**Proximity partners of C-terminally tagged Merkel cell polyomavirus truncated large T antigen in human HEK293 cells [1-177 of 532]**

Merkel cell polyomavirus-positive Merkel cell carcinomas express a truncated large T antigen (tLT) that retains the DnaJ domain and the RB1-binding LxCxE motif but lacks the C-terminal helicase. A 330-residue tLT was fused at its C-terminus to the promiscuous biotin ligase BirA* and expressed in HEK293 cells. Biotinylated neighbours were captured on streptavidin and compared with pull-downs from cells expressing BirA*-Flag alone.

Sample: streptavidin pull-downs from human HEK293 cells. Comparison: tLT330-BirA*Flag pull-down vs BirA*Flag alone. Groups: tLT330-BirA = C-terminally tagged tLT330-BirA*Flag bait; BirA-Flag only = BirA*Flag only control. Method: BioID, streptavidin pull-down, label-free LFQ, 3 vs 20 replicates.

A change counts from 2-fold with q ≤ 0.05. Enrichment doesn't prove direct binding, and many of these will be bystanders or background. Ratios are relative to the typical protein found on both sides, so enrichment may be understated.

Of 2385 proteins compared, 532 were enriched.

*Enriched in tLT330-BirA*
- HMGN2  38×, 3/3 agree, q=0.004
- TCF20  18×, 3/3 agree, q=0.0002
- CDCA2  16×, 3/3 agree, q=0.005
- YEATS2  15×, 3/3 agree, q=0.002
- MGA  14×, 3/3 agree, q=0.001
- RB1  13×, 3/3 agree, q=7e-05
- PPP4R2  12×, 3/3 agree, q=0.005
- CIC  12×, 3/3 agree, q=7e-05
- CIZ1  10×, 3/3 agree, q=0.0003
- CUX1  9.9×, 3/3 agree, q=0.0004
- LSM4  9.6×, 3/3 agree, q=0.005
- TAF4  9.4×, 3/3 agree, q=0.0003
- SMAP  9.3×, 3/3 agree, q=0.0002
- VPS39  8.7×, 3/3 agree, q=0.04
- SLU7  8.5×, 3/3 agree, q=0.0007
- ESF1  8.4×, 3/3 agree, q=0.04
- TAF1/TAF1L  8.3×, 3/3 agree, q=0.004
- PAF1  8.2×, 3/3 agree, q=0.001
- SIRT1  8×, 3/3 agree, q=0.0004
- H2AC6/H2AC25/H2AC4  8×, 3/3 agree, q=0.001
- H1-2  8×, 3/3 agree, q=0.004
- BAG2  7.5×, 3/3 agree, q=0.0005
- CBX1  7.5×, 3/3 agree, q=0.02
- SYMPK  7.4×, 3/3 agree, q=0.0001
- TAF6  7.3×, 3/3 agree, q=0.001
- RBM10  7.2×, 3/3 agree, q=0.0006
- EP400  7.2×, 3/3 agree, q=0.001
- ZMYND8  7.1×, 3/3 agree, q=0.0004
- SIN3B  7.1×, 3/3 agree, q=0.01
- KMT2A  6.9×, 3/3 agree, q=0.0007
- NSD1  6.8×, 3/3 agree, q=0.0008
- TASOR  6.8×, 3/3 agree, q=0.007
- WIZ  6.6×, 3/3 agree, q=0.005
- PRCC  6.6×, 3/3 agree, q=0.002
- RFX1  6.6×, 3/3 agree, q=0.0002
- JUN  6.6×, 3/3 agree, q=0.008
- PPIL3  6.5×, 3/3 agree, q=0.003
- CPSF4  6.5×, 3/3 agree, q=0.009
- SUGP1  6.4×, 3/3 agree, q=6e-05
- RBBP6  6.3×, 3/3 agree, q=0.002
- NELFE  6.3×, 3/3 agree, q=0.0002
- RREB1  6.3×, 3/3 agree, q=0.002
- ZNF362  6.2×, 3/3 agree, q=0.004
- LIN54  6.2×, 3/3 agree, q=0.0009
- PPIL1  6.2×, 3/3 agree, q=0.006
- RAI1  6.1×, 3/3 agree, q=0.001
- HMGXB4  6.1×, 3/3 agree, q=0.01
- PHC1  6.1×, 3/3 agree, q=0.006
- ZHX3  6×, 3/3 agree, q=0.01
- PHF3  6×, 3/3 agree, q=0.0002
- NFRKB  6×, 3/3 agree, q=0.001
- NR2C2  5.9×, 3/3 agree, q=0.008
- ZNF281  5.9×, 3/3 agree, q=0.002
- E2F6  5.9×, 3/3 agree, q=0.003
- ZBTB21  5.8×, 3/3 agree, q=0.0002
- ESS2  5.8×, 3/3 agree, q=0.0004
- DHX35  5.7×, 3/3 agree, q=0.0002
- CENPT  5.7×, 3/3 agree, q=0.007
- ZNF687  5.7×, 3/3 agree, q=0.003
- AATF  5.7×, 3/3 agree, q=0.01
- BCOR  5.7×, 3/3 agree, q=0.004
- CACTIN  5.6×, 3/3 agree, q=0.0005
- PHC3  5.6×, 3/3 agree, q=0.0007
- HDAC2  5.6×, 3/3 agree, q=0.0003
- KDM1A  5.6×, 3/3 agree, q=7e-05
- LENG8  5.5×, 3/3 agree, q=0.0002
- FIP1L1  5.5×, 3/3 agree, q=8e-05
- PPP4R3A  5.4×, 3/3 agree, q=0.001
- NCBP1  5.4×, 3/3 agree, q=0.001
- GSE1  5.4×, 3/3 agree, q=0.002
- EMSY  5.3×, 3/3 agree, q=0.007
- PHF21A  5.2×, 2/2 agree, q=0.01
- CWC15  5.2×, 3/3 agree, q=0.01
- RCOR1  5.2×, 3/3 agree, q=0.0002
- WDR43  5.2×, 3/3 agree, q=0.05
- NCOA6  5.1×, 3/3 agree, q=0.0009
- BBX  5.1×, 3/3 agree, q=0.001
- KIAA1143  5.1×, 3/3 agree, q=0.01
- IK  5.1×, 3/3 agree, q=0.008
- ADNP  5.1×, 3/3 agree, q=0.001
- NOC4L  5×, 3/3 agree, q=0.01
- GATAD2A  5×, 3/3 agree, q=0.0001
- RBX1  4.9×, 3/3 agree, q=0.008
- ZNF148  4.9×, 3/3 agree, q=0.003
- PAXBP1  4.9×, 3/3 agree, q=0.0004
- LSM3  4.9×, 3/3 agree, q=0.0002
- GTF2E1  4.9×, 3/3 agree, q=0.006
- AFF4  4.8×, 3/3 agree, q=0.0007
- CMTR1  4.8×, 3/3 agree, q=0.0008
- HDAC1  4.8×, 3/3 agree, q=2e-05
- RPRD2  4.8×, 3/3 agree, q=0.003
- CDK9  4.8×, 3/3 agree, q=0.003
- PSME3  4.8×, 3/3 agree, q=0.006
- TOX4  4.7×, 3/3 agree, q=0.0003
- NSD3  4.7×, 3/3 agree, q=0.01
- ZCCHC8  4.7×, 3/3 agree, q=0.003
- CHD7  4.7×, 3/3 agree, q=0.004
- NOP14  4.7×, 3/3 agree, q=0.009
- LSM2  4.6×, 3/3 agree, q=0.008
- MDC1  4.6×, 3/3 agree, q=0.0001
- XAB2  4.6×, 3/3 agree, q=0.0004
- NVL  4.6×, 3/3 agree, q=0.002
- SPDL1  4.6×, 3/3 agree, q=0.003
- COIL  4.6×, 3/3 agree, q=0.03
- ZNF830  4.6×, 3/3 agree, q=0.0005
- WBP4  4.6×, 3/3 agree, q=0.01
- TRIM33  4.5×, 3/3 agree, q=0.0006
- WDHD1  4.5×, 3/3 agree, q=0.002
- MED1  4.5×, 3/3 agree, q=9e-05
- NOL8  4.4×, 3/3 agree, q=0.02
- GPKOW  4.4×, 3/3 agree, q=0.001
- CCNT1  4.4×, 3/3 agree, q=0.0005
- DNAJC17  4.4×, 3/3 agree, q=0.0003
- BOP1  4.4×, 3/3 agree, q=0.003
- YJU2  4.4×, 3/3 agree, q=0.02
- ZC3H4  4.4×, 3/3 agree, q=5e-05
- SF3B4  4.3×, 3/3 agree, q=0.002
- RSRC2  4.3×, 3/3 agree, q=0.001
- BLM  4.3×, 3/3 agree, q=0.002
- SREK1  4.3×, 3/3 agree, q=0.002
- SENP6  4.3×, 3/3 agree, q=0.003
- CD2BP2  4.3×, 3/3 agree, q=0.0004
- NELFA  4.3×, 3/3 agree, q=0.0006
- HTATSF1  4.3×, 3/3 agree, q=0.002
- TAF9  4.3×, 3/3 agree, q=0.001
- MAML1  4.3×, 3/3 agree, q=0.006
- GTF2F1  4.3×, 3/3 agree, q=0.003
- CHD8  4.3×, 3/3 agree, q=0.0006
- WDR70  4.3×, 3/3 agree, q=0.001
- FOXK2  4.3×, 3/3 agree, q=0.0004
- PRPF4  4.2×, 3/3 agree, q=0.0003
- ELF2  4.2×, 3/3 agree, q=0.007
- TFIP11  4.2×, 3/3 agree, q=0.0002
- GATAD2B  4.2×, 3/3 agree, q=0.0001
- ZMYM2  4.2×, 3/3 agree, q=0.002
- ELOA  4.2×, 3/3 agree, q=0.002
- POLD3  4.2×, 3/3 agree, q=0.003
- RBM33  4.2×, 3/3 agree, q=0.03
- PQBP1  4.1×, 3/3 agree, q=0.03
- ZBTB33  4.1×, 3/3 agree, q=0.01
- PRPF38A  4.1×, 3/3 agree, q=0.004
- NHP2  4.1×, 3/3 agree, q=0.001
- MBD2  4.1×, 3/3 agree, q=0.001
- THOC1  4.1×, 3/3 agree, q=0.0002
- PUF60  4.1×, 3/3 agree, q=0.0004
- RPA2  4.1×, 3/3 agree, q=0.001
- ARID3A  4×, 3/3 agree, q=0.001
- DDX10  4×, 3/3 agree, q=0.02
- SF3B6  4×, 3/3 agree, q=0.001
- DIDO1  4×, 3/3 agree, q=0.0002
- LEMD3  4×, 3/3 agree, q=0.004
- HSPA2  4×, 3/3 agree, q=0.03
- RBBP4  4×, 3/3 agree, q=0.0005
- BEND3  4×, 3/3 agree, q=0.001
- SMC6  4×, 3/3 agree, q=0.007
- SUPT6H  4×, 3/3 agree, q=0.007
- RNGTT  4×, 3/3 agree, q=0.02
- SCML2  4×, 3/3 agree, q=0.003
- PPIL4  3.9×, 3/3 agree, q=0.004
- POGZ  3.9×, 3/3 agree, q=0.0002
- PRPF40A  3.9×, 3/3 agree, q=0.0005
- SUGP2  3.9×, 3/3 agree, q=0.0007
- LRWD1  3.9×, 3/3 agree, q=0.002
- SMN1  3.9×, 3/3 agree, q=0.003
- ARID3B  3.9×, 3/3 agree, q=0.0004
- PHF8  3.9×, 3/3 agree, q=0.02
- EXOSC3  3.9×, 3/3 agree, q=0.0003
- POLR3C  3.9×, 3/3 agree, q=0.0009
- TAF15  3.9×, 3/3 agree, q=0.04
- DGCR8  3.9×, 3/3 agree, q=0.004
- BCLAF1  3.9×, 3/3 agree, q=0.002
- PTCD3  3.9×, 3/3 agree, q=0.001
- INTS9  3.9×, 3/3 agree, q=0.007
- NBN  3.9×, 3/3 agree, q=0.0006
- CTR9  3.8×, 3/3 agree, q=0.002
- RIF1  3.8×, 3/3 agree, q=0.0001
- RBM7  3.8×, 3/3 agree, q=0.004

The retinoblastoma protein RB1 is enriched along with transcription and chromatin regulators such as TFIID subunits (TAF1, TAF4, TAF6), PAF1, SIRT1, SIN3B, EP400 and CBX1. HEK293 cells express adenovirus E1A, which also binds RB1 and could compete with the viral bait.